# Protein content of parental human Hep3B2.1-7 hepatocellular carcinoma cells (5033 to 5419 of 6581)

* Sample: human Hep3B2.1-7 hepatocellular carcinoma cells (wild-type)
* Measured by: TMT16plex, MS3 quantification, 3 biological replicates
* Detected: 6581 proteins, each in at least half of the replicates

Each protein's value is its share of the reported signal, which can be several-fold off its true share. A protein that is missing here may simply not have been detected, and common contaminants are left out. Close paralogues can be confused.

5033. CBX2 Chromobox protein homolog 2: 14 ppm
5034. GALC Galactocerebrosidase: 14 ppm
5035. EIF2AK4 eIF-2-alpha kinase GCN2: 14 ppm
5036. AMFR E3 ubiquitin-protein ligase AMFR: 14 ppm
5037. POP7 Ribonuclease P protein subunit p20: 14 ppm
5038. TUT4 Terminal uridylyltransferase 4: 14 ppm
5039. ONECUT2 One cut domain family member 2: 14 ppm
5040. ZBTB8OS Protein archease: 14 ppm
5041. FIS1 Mitochondrial fission 1 protein: 14 ppm
5042. ASCC1 Activating signal cointegrator 1 complex subunit 1: 14 ppm
5043. IGSF8 Immunoglobulin superfamily member 8: 14 ppm
5044. PTPRA Receptor-type tyrosine-protein phosphatase alpha: 14 ppm
5045. SEL1L3 Protein sel-1 homolog 3: 14 ppm
5046. FRMD5 FERM domain-containing protein 5: 14 ppm
5047. OSBPL10 Oxysterol-binding protein-related protein 10: 14 ppm
5048. NEPRO Nucleolus and neural progenitor protein: 14 ppm
5049. GALNT5 Polypeptide N-acetylgalactosaminyltransferase 5: 14 ppm
5050. COL6A1 Collagen alpha-1(VI) chain: 14 ppm
5051. DPY19L1 Protein C-mannosyl-transferase DPY19L1: 13 ppm
5052. TNFAIP2 Tumor necrosis factor alpha-induced protein 2: 13 ppm
5053. CASP1 Caspase-1: 13 ppm
5054. ZNF609 Zinc finger protein 609: 13 ppm
5055. NFKBIL1 NF-kappa-B inhibitor-like protein 1: 13 ppm
5056. CDH13 Cadherin-13: 13 ppm
5057. COL1A2 Collagen alpha-2(I) chain: 13 ppm
5058. WWC1 Protein KIBRA: 13 ppm
5059. CTIF CBP80/20-dependent translation initiation factor: 13 ppm
5060. GNPTG N-acetylglucosamine-1-phosphotransferase subunit gamma: 13 ppm
5061. ANO10 Anoctamin-10: 13 ppm
5062. DHX40 Probable ATP-dependent RNA helicase DHX40: 13 ppm
5063. FAM120C Constitutive coactivator of PPAR-gamma-like protein 2: 13 ppm
5064. PLEKHO2 Pleckstrin homology domain-containing family O member 2: 13 ppm
5065. PIAS4 E3 SUMO-protein ligase PIAS4: 13 ppm
5066. TLCD1 TLC domain-containing protein 1: 13 ppm
5067. MB21D2 Nucleotidyltransferase MB21D2: 13 ppm
5068. DMAC2L ATP synthase subunit s, mitochondrial: 13 ppm
5069. ZNF800 Zinc finger protein 800: 13 ppm
5070. RAB4B Ras-related protein Rab-4B: 13 ppm
5071. H3-3A Histone H3.3: 13 ppm
5072. CFAP298 Cilia- and flagella-associated protein 298: 13 ppm
5073. ATP5MF ATP synthase F(0) complex subunit f, mitochondrial: 13 ppm
5074. ZNF644 Zinc finger protein 644: 13 ppm
5075. TUBA3E Tubulin alpha-3E chain: 13 ppm
5076. HMGXB4 HMG domain-containing protein 4: 13 ppm
5077. DERPC Decreased expression in renal and prostate cancer protein: 13 ppm
5078. CCDC90B Coiled-coil domain-containing protein 90B, mitochondrial: 13 ppm
5079. MRPS16 Small ribosomal subunit protein bS16m: 13 ppm
5080. PPFIA4 Liprin-alpha-4: 13 ppm
5081. CDCA3 Cell division cycle-associated protein 3: 13 ppm
5082. COQ10B Coenzyme Q-binding protein COQ10 homolog B, mitochondrial: 13 ppm
5083. RSBN1 Lysine-specific demethylase 9: 13 ppm
5084. VPS25 Vacuolar protein-sorting-associated protein 25: 13 ppm
5085. GTPBP2 GTP-binding protein 2: 13 ppm
5086. PNPLA2 Patatin-like phospholipase domain-containing protein 2: 13 ppm
5087. GLCE D-glucuronyl C5-epimerase: 13 ppm
5088. GFRA1 GDNF family receptor alpha-1: 13 ppm
5089. TFE3 Transcription factor E3: 13 ppm
5090. SNX14 Sorting nexin-14: 13 ppm
5091. RIOK2 Serine/threonine-protein kinase RIO2: 13 ppm
5092. ZCRB1 Zinc finger CCHC-type and RNA-binding motif-containing protein 1: 13 ppm
5093. TMEM237 Transmembrane protein 237: 13 ppm
5094. DUSP23 Dual specificity protein phosphatase 23: 13 ppm
5095. BLOC1S4 Biogenesis of lysosome-related organelles complex 1 subunit 4: 13 ppm
5096. FUT11 GDP-fucose protein O-fucosyltransferase 4: 13 ppm
5097. PRKRIP1 PRKR-interacting protein 1: 13 ppm
5098. TLK2 Serine/threonine-protein kinase tousled-like 2: 13 ppm
5099. KANK1 KN motif and ankyrin repeat domain-containing protein 1: 13 ppm
5100. EML2 Echinoderm microtubule-associated protein-like 2: 13 ppm
5101. FIGNL1 Fidgetin-like protein 1: 13 ppm
5102. TRIM71 E3 ubiquitin-protein ligase TRIM71: 13 ppm
5103. GFPT2 Glutamine--fructose-6-phosphate aminotransferase [isomerizing] 2: 13 ppm
5104. PRKAR1B cAMP-dependent protein kinase type I-beta regulatory subunit: 13 ppm
5105. TMEM181 Transmembrane protein 181: 13 ppm
5106. TERF2 Telomeric repeat-binding factor 2: 13 ppm
5107. JMJD1C Probable JmjC domain-containing histone demethylation protein 2C: 13 ppm
5108. SULT2A1 Sulfotransferase 2A1: 13 ppm
5109. WDR13 WD repeat-containing protein 13: 13 ppm
5110. C19orf47 Uncharacterized protein C19orf47: 13 ppm
5111. SERINC1 Serine incorporator 1: 13 ppm
5112. UBE2G2 Ubiquitin-conjugating enzyme E2 G2: 13 ppm
5113. KIF1B Kinesin-like protein KIF1B: 13 ppm
5114. HAUS7 HAUS augmin-like complex subunit 7: 13 ppm
5115. L3MBTL2 Lethal(3)malignant brain tumor-like protein 2: 13 ppm
5116. NDRG2 Protein NDRG2: 13 ppm
5117. CEP350 Centrosome-associated protein 350: 13 ppm
5118. OXR1 Oxidation resistance protein 1: 13 ppm
5119. STK11IP Serine/threonine-protein kinase 11-interacting protein: 13 ppm
5120. NOL12 Nucleolar protein 12: 13 ppm
5121. OTUD4 OTU domain-containing protein 4: 13 ppm
5122. KLF16 Krueppel-like factor 16: 13 ppm
5123. BNIP3 BCL2/adenovirus E1B 19 kDa protein-interacting protein 3: 13 ppm
5124. SLC2A2 Solute carrier family 2, facilitated glucose transporter member 2: 13 ppm
5125. DYNLL2 Dynein light chain 2, cytoplasmic: 13 ppm
5126. SOX9 Transcription factor SOX-9: 13 ppm
5127. SPEN Msx2-interacting protein: 13 ppm
5128. ALG3 Dol-P-Man:Man(5)GlcNAc(2)-PP-Dol alpha-1,3-mannosyltransferase: 13 ppm
5129. MRC2 C-type mannose receptor 2: 13 ppm
5130. ABI2 Abl interactor 2: 13 ppm
5131. GDAP1 Ganglioside-induced differentiation-associated protein 1: 13 ppm
5132. MAX Protein max: 13 ppm
5133. MRPL32 Large ribosomal subunit protein bL32m: 13 ppm
5134. HAUS5 HAUS augmin-like complex subunit 5: 13 ppm
5135. ELP4 Elongator complex protein 4: 13 ppm
5136. ORMDL2 ORM1-like protein 2: 13 ppm
5137. COX7C Cytochrome c oxidase subunit 7C, mitochondrial: 13 ppm
5138. BCLAF3 BCLAF1 and THRAP3 family member 3: 13 ppm
5139. ASMTL Probable bifunctional dTTP/UTP pyrophosphatase/methyltransferase protein: 13 ppm
5140. SPPL2B Signal peptide peptidase-like 2B: 13 ppm
5141. TOPBP1 DNA topoisomerase 2-binding protein 1: 13 ppm
5142. MEX3A RNA-binding protein MEX3A: 13 ppm
5143. TBC1D2 TBC1 domain family member 2A: 13 ppm
5144. ASB1 Ankyrin repeat and SOCS box protein 1: 13 ppm
5145. TADA2B Transcriptional adapter 2-beta: 13 ppm
5146. EBP 3-beta-hydroxysteroid-Delta(8),Delta(7)-isomerase: 13 ppm
5147. TEX2 Testis-expressed protein 2: 12 ppm
5148. RMND5A E3 ubiquitin-protein transferase RMND5A: 12 ppm
5149. WDR76 WD repeat-containing protein 76: 12 ppm
5150. LARP1B La-related protein 1B: 12 ppm
5151. IL6ST Interleukin-6 receptor subunit beta: 12 ppm
5152. ARMH3 Armadillo-like helical domain-containing protein 3: 12 ppm
5153. MTMR12 Myotubularin-related protein 12: 12 ppm
5154. MTA3 Metastasis-associated protein MTA3: 12 ppm
5155. PALMD Palmdelphin: 12 ppm
5156. DPCD Protein DPCD: 12 ppm
5157. CASP3 Caspase-3: 12 ppm
5158. GPATCH2 G patch domain-containing protein 2: 12 ppm
5159. SENP1 Sentrin-specific protease 1: 12 ppm
5160. HLA-F HLA class I histocompatibility antigen, alpha chain F: 12 ppm
5161. SOX4 Transcription factor SOX-4: 12 ppm
5162. ZSCAN2 Zinc finger and SCAN domain-containing protein 2: 12 ppm
5163. JMJD6 Bifunctional arginine demethylase and lysyl-hydroxylase JMJD6: 12 ppm
5164. ARVCF Splicing regulator ARVCF: 12 ppm
5165. SLC27A1 Long-chain fatty acid transport protein 1: 12 ppm
5166. CPNE2 Copine-2: 12 ppm
5167. TMEM135 Transmembrane protein 135: 12 ppm
5168. UXT Protein UXT: 12 ppm
5169. CHMP6 Charged multivesicular body protein 6: 12 ppm
5170. MLX Max-like protein X: 12 ppm
5171. HEATR5A HEAT repeat-containing protein 5A: 12 ppm
5172. TIGAR Fructose-2,6-bisphosphatase TIGAR: 12 ppm
5173. ZCCHC17 Zinc finger CCHC domain-containing protein 17: 12 ppm
5174. PON3 Serum paraoxonase/lactonase 3: 12 ppm
5175. MANEA Glycoprotein endo-alpha-1,2-mannosidase: 12 ppm
5176. BCAS3 BCAS3 microtubule associated cell migration factor: 12 ppm
5177. STK25 Serine/threonine-protein kinase 25: 12 ppm
5178. NOP53 Ribosome biogenesis protein NOP53: 12 ppm
5179. CHML Rab proteins geranylgeranyltransferase component A 2: 12 ppm
5180. PRUNE1 Exopolyphosphatase PRUNE1: 12 ppm
5181. RNF31 E3 ubiquitin-protein ligase RNF31: 12 ppm
5182. CDCA2 Cell division cycle-associated protein 2: 12 ppm
5183. PLD2 Phospholipase D2: 12 ppm
5184. ZNF106 Zinc finger protein 106: 12 ppm
5185. HJURP Holliday junction recognition protein: 12 ppm
5186. MAU2 MAU2 chromatid cohesion factor homolog: 12 ppm
5187. COG8 Conserved oligomeric Golgi complex subunit 8: 12 ppm
5188. TADA1 Transcriptional adapter 1: 12 ppm
5189. MYRF Myelin regulatory factor: 12 ppm
5190. BIRC2 Baculoviral IAP repeat-containing protein 2: 12 ppm
5191. PUS10 tRNA pseudouridine synthase Pus10: 12 ppm
5192. ZNF84 Zinc finger protein 84: 12 ppm
5193. KMT2D Histone-lysine N-methyltransferase 2D: 12 ppm
5194. FBXL12 F-box/LRR-repeat protein 12: 12 ppm
5195. PPP1R37 Protein phosphatase 1 regulatory subunit 37: 12 ppm
5196. ATP11C Phospholipid-transporting ATPase IG: 12 ppm
5197. TNIP1 TNFAIP3-interacting protein 1: 12 ppm
5198. CROT Peroxisomal carnitine O-octanoyltransferase: 12 ppm
5199. DYNLL1 Dynein light chain 1, cytoplasmic: 12 ppm
5200. GOSR1 Golgi SNAP receptor complex member 1: 12 ppm
5201. BLOC1S3 Biogenesis of lysosome-related organelles complex 1 subunit 3: 12 ppm
5202. PAM16 Mitochondrial import inner membrane translocase subunit TIM16: 12 ppm
5203. SEPSECS O-phosphoseryl-tRNA(Sec) selenium transferase: 12 ppm
5204. FBXO38 F-box only protein 38: 12 ppm
5205. DLG5 Disks large homolog 5: 12 ppm
5206. PAPOLG Poly(A) polymerase gamma: 12 ppm
5207. ORMDL3 ORM1-like protein 3: 12 ppm
5208. IFIT5 Interferon-induced protein with tetratricopeptide repeats 5: 12 ppm
5209. GBP1 Guanylate-binding protein 1: 12 ppm
5210. GPATCH1 G patch domain-containing protein 1: 12 ppm
5211. LENG8 Leukocyte receptor cluster member 8: 12 ppm
5212. CHTF18 Chromosome transmission fidelity protein 18 homolog: 12 ppm
5213. MTO1 5-taurinomethyluridine-[tRNA] synthase subunit MTO1, mitochondrial: 12 ppm
5214. FBXW8 F-box/WD repeat-containing protein 8: 12 ppm
5215. GSE1 Genetic suppressor element 1: 12 ppm
5216. HEATR6 HEAT repeat-containing protein 6: 12 ppm
5217. VKORC1 Vitamin K epoxide reductase complex subunit 1: 12 ppm
5218. TYSND1 Peroxisomal leader peptide-processing protease: 12 ppm
5219. ZFAND6 AN1-type zinc finger protein 6: 12 ppm
5220. PDCL Phosducin-like protein: 12 ppm
5221. CCDC97 Coiled-coil domain-containing protein 97: 12 ppm
5222. YIPF4 Protein YIPF4: 12 ppm
5223. PGGHG Protein-glucosylgalactosylhydroxylysine glucosidase: 12 ppm
5224. PIGO GPI ethanolamine phosphate transferase 3, catalytic subunit: 12 ppm
5225. FAM111B Serine protease FAM111B: 12 ppm
5226. UNC119B Protein unc-119 homolog B: 12 ppm
5227. KANSL2 KAT8 regulatory NSL complex subunit 2: 12 ppm
5228. HSP90AA4P Putative heat shock protein HSP 90-alpha A4: 12 ppm
5229. DUSP9 Dual specificity protein phosphatase 9: 12 ppm
5230. JUN Transcription factor Jun: 12 ppm
5231. NQO1 NAD(P)H dehydrogenase [quinone] 1: 12 ppm
5232. WDR45 WD repeat domain phosphoinositide-interacting protein 4: 12 ppm
5233. BRAP BRCA1-associated protein: 12 ppm
5234. RAMAC RNA guanine-N7 methyltransferase activating subunit: 12 ppm
5235. CHEK1 Serine/threonine-protein kinase Chk1: 12 ppm
5236. ITFG1 T-cell immunomodulatory protein: 12 ppm
5237. STEAP3 Metalloreductase STEAP3: 12 ppm
5238. TAB2 TGF-beta-activated kinase 1 and MAP3K7-binding protein 2: 12 ppm
5239. TRMT6 tRNA (adenine(58)-N(1))-methyltransferase non-catalytic subunit TRM6: 12 ppm
5240. ANKRD46 Ankyrin repeat domain-containing protein 46: 12 ppm
5241. ZNG1A Zinc-regulated GTPase metalloprotein activator 1A: 12 ppm
5242. ZCCHC4 rRNA N(6)-adenosine-methyltransferase ZCCHC4: 12 ppm
5243. CTH Cystathionine gamma-lyase: 12 ppm
5244. MAP1LC3B Microtubule-associated protein 1 light chain 3 beta: 12 ppm
5245. TDP1 Tyrosyl-DNA phosphodiesterase 1: 11 ppm
5246. TEX30 Testis-expressed protein 30: 11 ppm
5247. AGAP1 Arf-GAP with GTPase, ANK repeat and PH domain-containing protein 1: 11 ppm
5248. PTAR1 Protein prenyltransferase alpha subunit repeat-containing protein 1: 11 ppm
5249. RAB31 Ras-related protein Rab-31: 11 ppm
5250. BAG4 BAG family molecular chaperone regulator 4: 11 ppm
5251. ATP8B1 Phospholipid-transporting ATPase IC: 11 ppm
5252. UTP23 rRNA-processing protein UTP23 homolog: 11 ppm
5253. RIPK4 Receptor-interacting serine/threonine-protein kinase 4: 11 ppm
5254. LIMD2 LIM domain-containing protein 2: 11 ppm
5255. NGRN Neugrin: 11 ppm
5256. WDSUB1 WD repeat, SAM and U-box domain-containing protein 1: 11 ppm
5257. COL4A1 Collagen alpha-1(IV) chain: 11 ppm
5258. RHOC Rho-related GTP-binding protein RhoC: 11 ppm
5259. POU2F1 POU domain, class 2, transcription factor 1: 11 ppm
5260. PIBF1 Progesterone-induced-blocking factor 1: 11 ppm
5261. NBEAL1 Neurobeachin-like protein 1: 11 ppm
5262. CTDSP1 Carboxy-terminal domain RNA polymerase II polypeptide A small phosphatase 1: 11 ppm
5263. STX6 Syntaxin-6: 11 ppm
5264. UBE3D E3 ubiquitin-protein ligase E3D: 11 ppm
5265. PRKD2 Serine/threonine-protein kinase D2: 11 ppm
5266. SLC25A17 Peroxisomal membrane protein PMP34: 11 ppm
5267. PDE3B cGMP-inhibited 3',5'-cyclic phosphodiesterase 3B: 11 ppm
5268. YIPF6 Protein YIPF6: 11 ppm
5269. ARL5B ADP-ribosylation factor-like protein 5B: 11 ppm
5270. SLC39A11 Zinc transporter ZIP11: 11 ppm
5271. LYRM2 LYR motif-containing protein 2: 11 ppm
5272. MTRR Methionine synthase reductase: 11 ppm
5273. HMG20B SWI/SNF-related matrix-associated actin-dependent regulator of chromatin subfamily E member 1-related: 11 ppm
5274. PTDSS1 Phosphatidylserine synthase 1: 11 ppm
5275. MTRES1 Mitochondrial transcription rescue factor 1: 11 ppm
5276. ALG11 GDP-Man:Man(3)GlcNAc(2)-PP-Dol alpha-1,2-mannosyltransferase: 11 ppm
5277. DTX3L E3 ubiquitin-protein ligase DTX3L: 11 ppm
5278. FAR1 Fatty acyl-CoA reductase 1: 11 ppm
5279. RAB23 Ras-related protein Rab-23: 11 ppm
5280. TPCN1 Two pore channel protein 1: 11 ppm
5281. ZBTB33 Transcriptional regulator Kaiso: 11 ppm
5282. TNIK TRAF2 and NCK-interacting protein kinase: 11 ppm
5283. ATM Serine-protein kinase ATM: 11 ppm
5284. TSPAN15 Tetraspanin-15: 11 ppm
5285. AGPAT1 1-acyl-sn-glycerol-3-phosphate acyltransferase alpha: 11 ppm
5286. RNF170 E3 ubiquitin-protein ligase RNF170: 11 ppm
5287. TUBGCP6 Gamma-tubulin complex component 6: 11 ppm
5288. CENPH Centromere protein H: 11 ppm
5289. NUBPL Iron-sulfur cluster transfer protein NUBPL: 11 ppm
5290. MOSPD1 Motile sperm domain-containing protein 1: 11 ppm
5291. MTM1 Myotubularin: 11 ppm
5292. RPAP2 Putative RNA polymerase II subunit B1 CTD phosphatase RPAP2: 11 ppm
5293. CTHRC1 Collagen triple helix repeat-containing protein 1: 11 ppm
5294. BIN3 Bridging integrator 3: 11 ppm
5295. TGFB1I1 Transforming growth factor beta-1-induced transcript 1 protein: 11 ppm
5296. KDM4B Lysine-specific demethylase 4B: 11 ppm
5297. ORC6 Origin recognition complex subunit 6: 11 ppm
5298. SIL1 Nucleotide exchange factor SIL1: 11 ppm
5299. SMARCAD1 SWI/SNF-related matrix-associated actin-dependent regulator of chromatin subfamily A containing DEAD/H box 1: 11 ppm
5300. MCUR1 Mitochondrial calcium uniporter regulator 1: 11 ppm
5301. MTFR1L Mitochondrial fission regulator 1-like: 11 ppm
5302. DCAF6 DDB1- and CUL4-associated factor 6: 11 ppm
5303. DTD1 D-aminoacyl-tRNA deacylase 1: 11 ppm
5304. KLHDC4 Kelch domain-containing protein 4: 11 ppm
5305. PPM1H Protein phosphatase 1H: 11 ppm
5306. HERC1 Probable E3 ubiquitin-protein ligase HERC1: 11 ppm
5307. DHRS11 Dehydrogenase/reductase SDR family member 11: 11 ppm
5308. LRRC58 Leucine-rich repeat-containing protein 58: 11 ppm
5309. RETREG2 Reticulophagy regulator 2: 11 ppm
5310. MRPL10 Large ribosomal subunit protein uL10m: 11 ppm
5311. RNF14 E3 ubiquitin-protein ligase RNF14: 11 ppm
5312. DPP7 Dipeptidyl peptidase 2: 11 ppm
5313. NDUFS4 NADH dehydrogenase [ubiquinone] iron-sulfur protein 4, mitochondrial: 11 ppm
5314. SNRNP27 U4/U6.U5 small nuclear ribonucleoprotein 27 kDa protein: 11 ppm
5315. LMBRD2 G-protein coupled receptor-associated protein LMBRD2: 11 ppm
5316. DDX4 Probable ATP-dependent RNA helicase DDX4: 11 ppm
5317. FAAP100 Fanconi anemia core complex-associated protein 100: 11 ppm
5318. SLC29A1 Equilibrative nucleoside transporter 1: 11 ppm
5319. GLCCI1 Glucocorticoid-induced transcript 1 protein: 11 ppm
5320. CLK3 Dual specificity protein kinase CLK3: 11 ppm
5321. CPSF4 Cleavage and polyadenylation specificity factor subunit 4: 11 ppm
5322. SUDS3 Sin3 histone deacetylase corepressor complex component SDS3: 11 ppm
5323. DUS2 tRNA-dihydrouridine(20) synthase [NAD(P)+]-like: 11 ppm
5324. GGT7 Glutathione hydrolase 7: 11 ppm
5325. ROMO1 Reactive oxygen species modulator 1: 11 ppm
5326. BLTP3A Bridge-like lipid transfer protein family member 3A: 11 ppm
5327. GNB4 Guanine nucleotide-binding protein subunit beta-4: 11 ppm
5328. DDX3Y ATP-dependent RNA helicase DDX3Y: 11 ppm
5329. UBR3 E3 ubiquitin-protein ligase UBR3: 11 ppm
5330. ALS2 Alsin: 11 ppm
5331. ESRP2 Epithelial splicing regulatory protein 2: 11 ppm
5332. RAP2A Ras-related protein Rap-2a: 11 ppm
5333. BORCS6 BLOC-1-related complex subunit 6: 11 ppm
5334. CEP192 Centrosomal protein of 192 kDa: 11 ppm
5335. MOCS2 Molybdopterin synthase catalytic subunit: 11 ppm
5336. DPH1 2-(3-amino-3-carboxypropyl)histidine synthase subunit 1: 11 ppm
5337. HAUS1 HAUS augmin-like complex subunit 1: 11 ppm
5338. BICRA BRD4-interacting chromatin-remodeling complex-associated protein: 11 ppm
5339. CHD3 Chromodomain-helicase-DNA-binding protein 3: 11 ppm
5340. SLC67A1 Solute carrier family 67 member A1: 11 ppm
5341. DIS3L DIS3-like exonuclease 1: 11 ppm
5342. C19orf25 UPF0449 protein C19orf25: 11 ppm
5343. ZNF672 Zinc finger protein 672: 11 ppm
5344. CHMP7 Charged multivesicular body protein 7: 11 ppm
5345. WDR4 tRNA (guanine-N(7)-)-methyltransferase non-catalytic subunit WDR4: 11 ppm
5346. NRAS GTPase NRas: 11 ppm
5347. WASHC3 WASH complex subunit 3: 11 ppm
5348. COL5A2 Collagen alpha-2(V) chain: 11 ppm
5349. ATP2A3 Sarcoplasmic/endoplasmic reticulum calcium ATPase 3: 11 ppm
5350. HYCC1 Hyccin: 11 ppm
5351. CCNA2 Cyclin-A2: 11 ppm
5352. NEMP1 Nuclear envelope integral membrane protein 1: 11 ppm
5353. TNRC6A Trinucleotide repeat-containing gene 6A protein: 11 ppm
5354. CMBL Carboxymethylenebutenolidase homolog: 11 ppm
5355. PRPF18 Pre-mRNA-splicing factor 18: 11 ppm
5356. LIG4 DNA ligase 4: 11 ppm
5357. TCP11L1 T-complex protein 11-like protein 1: 11 ppm
5358. TSEN15 tRNA-splicing endonuclease subunit Sen15: 11 ppm
5359. C1orf198 Uncharacterized protein C1orf198: 11 ppm
5360. RPL26 Large ribosomal subunit protein uL24: 11 ppm
5361. CDCA5 Sororin: 11 ppm
5362. CPQ Carboxypeptidase Q: 11 ppm
5363. CAMK4 Calcium/calmodulin-dependent protein kinase type IV: 11 ppm
5364. S100A10 Protein S100-A10: 10 ppm
5365. FUT8 Alpha-(1,6)-fucosyltransferase: 10 ppm
5366. LRP5 Low-density lipoprotein receptor-related protein 5: 10 ppm
5367. PDRG1 p53 and DNA damage-regulated protein 1: 10 ppm
5368. SPTY2D1 Protein SPT2 homolog: 10 ppm
5369. CASP7 Caspase-7: 10 ppm
5370. GEMIN8 Gem-associated protein 8: 10 ppm
5371. UBL7 Ubiquitin-like protein 7: 10 ppm
5372. NFKBIB NF-kappa-B inhibitor beta: 10 ppm
5373. TRMT61B tRNA (adenine(58)-N(1))-methyltransferase, mitochondrial: 10 ppm
5374. IFT122 Intraflagellar transport protein 122 homolog: 10 ppm
5375. TAB3 TGF-beta-activated kinase 1 and MAP3K7-binding protein 3: 10 ppm
5376. MTCL2 Microtubule cross-linking factor 2: 10 ppm
5377. LRIG1 Leucine-rich repeats and immunoglobulin-like domains protein 1: 10 ppm
5378. RANBP10 Ran-binding protein 10: 10 ppm
5379. DESI1 Desumoylating isopeptidase 1: 10 ppm
5380. BCL9 B-cell CLL/lymphoma 9 protein: 10 ppm
5381. NSMCE4A Non-structural maintenance of chromosomes element 4 homolog A: 10 ppm
5382. CT45A10 Cancer/testis antigen family 45 member A10: 10 ppm
5383. WASH2P WAS protein family homolog 2: 10 ppm
5384. SPAST Spastin: 10 ppm
5385. CCN2 CCN family member 2: 10 ppm
5386. TTF1 Transcription termination factor 1: 10 ppm
5387. WASHC2A WASH complex subunit 2A: 10 ppm
5388. TRAM2 Translocating chain-associated membrane protein 2: 10 ppm
5389. C12orf57 Protein C10: 10 ppm
5390. NRF1 Nuclear respiratory factor 1: 10 ppm
5391. ELL RNA polymerase II elongation factor ELL: 10 ppm
5392. TMED8 Protein TMED8: 10 ppm
5393. GIGYF1 GRB10-interacting GYF protein 1: 10 ppm
5394. SIKE1 Suppressor of IKBKE 1: 10 ppm
5395. EFR3A Protein EFR3 homolog A: 10 ppm
5396. ZNF217 Zinc finger protein 217: 10 ppm
5397. RWDD4 RWD domain-containing protein 4: 10 ppm
5398. PMS1 PMS1 protein homolog 1: 10 ppm
5399. ARHGAP10 Rho GTPase-activating protein 10: 10 ppm
5400. MRPL16 Large ribosomal subunit protein uL16m: 10 ppm
5401. TMEM192 Transmembrane protein 192: 10 ppm
5402. SLC35F6 Solute carrier family 35 member F6: 10 ppm
5403. EPB41L3 Band 4.1-like protein 3: 10 ppm
5404. LHPP Phospholysine phosphohistidine inorganic pyrophosphate phosphatase: 10 ppm
5405. USP4 Ubiquitin carboxyl-terminal hydrolase 4: 10 ppm
5406. GPN3 GPN-loop GTPase 3: 10 ppm
5407. EPB41L1 Band 4.1-like protein 1: 10 ppm
5408. METTL9 Protein-L-histidine N-pros-methyltransferase: 10 ppm
5409. NTAN1 Protein N-terminal asparagine amidohydrolase: 10 ppm
5410. POMT2 Protein O-mannosyl-transferase 2: 10 ppm
5411. HABP4 Intracellular hyaluronan-binding protein 4: 10 ppm
5412. STX17 Syntaxin-17: 10 ppm
5413. RBM4B RNA-binding protein 4B: 10 ppm
5414. MRFAP1 MORF4 family-associated protein 1: 10 ppm
5415. CDKN2AIPNL CDKN2AIP N-terminal-like protein: 10 ppm
5416. DAAM1 Disheveled-associated activator of morphogenesis 1: 9.9 ppm
5417. ZNF512B Zinc finger protein 512B: 9.9 ppm
5418. ZKSCAN1 Zinc finger protein with KRAB and SCAN domains 1: 9.9 ppm
5419. NKAP NF-kappa-B-activating protein: 9.9 ppm